Pseudomonas putida KT2440 isoprenol-producing strain: CRISPRi knockdown of PP_0751 and PP_1317 versus control strain

Pseudomonas putida KT2440 engineered for isoprenol production was given a CRISPR interference guide array, in which dead Cas9 blocks transcription of the target genes and can also silence downstream genes of the same operon. Here the guides target PP_0751, encoding malate:quinone oxidoreductase (mqo1), and PP_1317, the first gene of the pet operon for the cytochrome bc1 complex of the respiratory chain. The strain is compared with the control strain from the same screening round.

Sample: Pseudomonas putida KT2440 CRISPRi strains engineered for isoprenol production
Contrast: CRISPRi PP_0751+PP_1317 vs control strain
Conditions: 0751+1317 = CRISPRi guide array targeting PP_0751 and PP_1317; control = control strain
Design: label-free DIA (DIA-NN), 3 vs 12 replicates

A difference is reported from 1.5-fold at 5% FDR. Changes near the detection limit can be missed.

Of 1852 proteins tested, 7 were higher and 44 lower in “0751+1317” than in “control”.

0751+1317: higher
gene	protein	fold change
PP_4377	Flagellin FlaG	3.5-fold
capB	Cold shock protein CapB	2.3-fold
pycB	Pyruvate carboxylase subunit B	2.3-fold
pycA	Pyruvate carboxylase subunit A	2.3-fold
PP_1291	PhoH family protein	1.6-fold
PP_4315	Enzyme	1.6-fold
clpA	ATP-dependent serine protease	1.5-fold

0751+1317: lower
gene	protein name	fold change
PP_1399	Heme utilization protein	68-fold
mqo1	Probable malate:quinone oxidoreductase 1	8.1-fold
petC	Ubiquinol--cytochrome c reductase, cytochrome c1	5.3-fold
fadE	Acyl-coenzyme A dehydrogenase	4.9-fold
mmsB	3-hydroxyisobutyrate dehydrogenase	4.7-fold
bktB	Beta-ketothiolase BktB	4.3-fold
hbd	3-hydroxybutyryl-CoA dehydrogenase	4.3-fold
mmsA-II	methylmalonate-semialdehyde dehydrogenase (CoA acylating)	4-fold
PP_2016	DUF2797 domain-containing protein	3.9-fold
fadBA	3-hydroxyacyl-CoA dehydrogenase type-2	3.8-fold
fusB	Elongation factor G 2	3.3-fold
PP_2215	Acetyl-CoA acetyltransferase	2.8-fold
aldB-II	Aldehyde dehydrogenase	2.6-fold
aceA	Isocitrate lyase	2.4-fold
tesB	Acyl-CoA thioesterase II	2.4-fold
acnA-I	Aconitate hydratase	2.3-fold
PP_1389	Oxaloacetate decarboxylase	2.1-fold
PP_0886	DUF541 domain-containing protein	2.1-fold
eutB	Ethanolamine ammonia-lyase large subunit	2-fold
PP_5641	Uncharacterized protein	2-fold
PP_0763	Medium-chain-fatty-acid CoA ligase	2-fold
yiaD	OmpA/MotB domain-containing protein	2-fold
PP_5737	Uncharacterized protein	2-fold
ypfJ	Zinc metalloprotease	1.9-fold
PP_0541	Acetyltransferase, GNAT family	1.9-fold
PP_0088	Alkanal monooxygenase	1.8-fold
hmgB	fumarylacetoacetase	1.8-fold
PP_0692	CreA protein	1.7-fold
hpd	4-hydroxyphenylpyruvate dioxygenase	1.7-fold
PP_0564	DUF2333 family protein	1.7-fold
PP_2189	DUF883 domain-containing protein	1.7-fold
ycfJ	Regulator of flagellation	1.7-fold
PP_3089	Type VI secretion system effector, Hcp1 family	1.6-fold
glgP	Alpha-1,4 glucan phosphorylase	1.6-fold
spuB	Glutamylpolyamine synthetase	1.6-fold
pqqC	Pyrroloquinoline-quinone synthase	1.6-fold
chrR	Quinone reductase	1.6-fold
oprH	Outer membrane protein H1	1.6-fold
yeaG	Protein kinase	1.5-fold
fdoG	Formate dehydrogenase-O major subunit	1.5-fold
ygaU	Regulator of murein cross-linking	1.5-fold

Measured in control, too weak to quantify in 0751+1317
gene	description	replicates detected
petA	Ubiquinol-cytochrome c reductase iron-sulfur subunit	12/12
petB	Cytochrome b	12/12
ycaC-I	Hydrolase	10/12

The cytochrome bc1 subunits petA and petB were not detected in the knockdown, and petC is lower, which fits repression of the whole pet operon. mqo1 is down about eightfold. Several fatty acid beta-oxidation and branched-chain catabolism enzymes (fadE, fadBA, bktB, hbd, mmsA-II, mmsB) are also reduced.